## Intracellular metabolites of Streptococcus oralis ATCC 9811 grown on glucose

Streptococcus oralis is a common commensal of the human mouth. Cells were grown aerobically at 37 °C in a chemically defined medium with 0.2% glucose as the carbohydrate, washed with water and extracted. Metabolites were measured by GC-MS after methoximation and trimethylsilylation. These cultures are the untreated reference for experiments testing the rare sugar D-tagatose.

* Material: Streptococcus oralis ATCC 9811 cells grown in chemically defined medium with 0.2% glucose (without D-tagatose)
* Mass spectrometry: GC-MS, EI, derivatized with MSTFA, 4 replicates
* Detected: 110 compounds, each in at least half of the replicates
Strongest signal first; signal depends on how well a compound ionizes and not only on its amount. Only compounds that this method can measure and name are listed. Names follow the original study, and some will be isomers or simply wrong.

* Phosphate
* Lactic acid
* Glutamic acid
* 3-Phosphoglyceric acid
* Pyroglutamic acid
* Aspartic acid
* Glutamine
* Leucine
* Glycine
* Uridine
* Valine
* Hypoxanthine
* Adenosine
* Alanylalanine
* Isoleucine
* Inosine
* Alanine
* Palmitic acid
* Aconitic acid
* Uracil
* UDP
* Threonine
* Phenylalanine
* Nicotinic acid
* Lysine
* Stearic acid
* Guanosine
* Putrescine
* Thymine
* Asparagine
* Deoxyguanosine
* Tryptophan
* Methionine
* Adenine
* Tyrosine
* 2-Hydroxypyridine
* Ribose
* Guanine
* Fumaric acid
* 2-Oxoglutaric acid
* Glyceric acid
* 2-Oxoisovaleric acid
* Nicotinamide
* Arabinose 5-phosphate
* Serine
* Glycolic acid
* Glucose
* Trehalose
* Gluconic acid
* Maltose
* Malonic acid
* 3-Hydroxybutyric acid
* Pantothenic acid
* Dihydroxyacetone phosphate
* 2'-Deoxyadenosine
* Elaidic acid
* 3-Phenyllactic acid
* Maltotriose
* Cytidine
* Dihydroxyacetone
* Urea
* Ribulose 5-phosphate
* Histidine
* 5'-Methylthioadenosine
* Erythrose
* Methionine sulfoxide
* Homoserine
* N-Acetylglutamic acid
* Sorbitol
* Glyceraldehyde
* 4-Hydroxybenzoic acid
* Citrulline
* Thymidine
* Lauric acid
* Homocysteine
* O-Acetylserine
* N-Acetylaspartic acid
* Myristic acid
* Xanthosine
* 2-Aminobutyric acid
* Mannitol
* Psicose
* 3-Methyl-2-oxovaleric acid
* Malic acid
* 1,6-Anhydroglucose
* Lactose
* Cytosine
* Pentadecanoic acid
* 2-Deoxyribose 5-phosphate
* Oleic acid
* Nonanoic acid
* Inositol
* Arachidic acid
* Succinic acid
* Turanose
* Maltotetraose
* Palmitoleic acid
* Prephenic acid
* Isocitric acid
* Cysteine sulfinic acid
* 1-Hexadecanol
* N-Acetylputrescine
* Raffinose
* Decanoic acid
* Citramalic acid
* Melibiose
* Citric acid
* Sucrose
* N-Acetylornithine
* Xanthine

Lactic acid ranks near the top, as expected for a lactic acid bacterium that ferments glucose to lactate. Glutamic acid and pyroglutamic acid are prominent; pyroglutamic acid can partly form from glutamate and glutamine during sample preparation. Purine and pyrimidine bases and nucleosides such as uridine, hypoxanthine, adenosine and inosine are also well represented.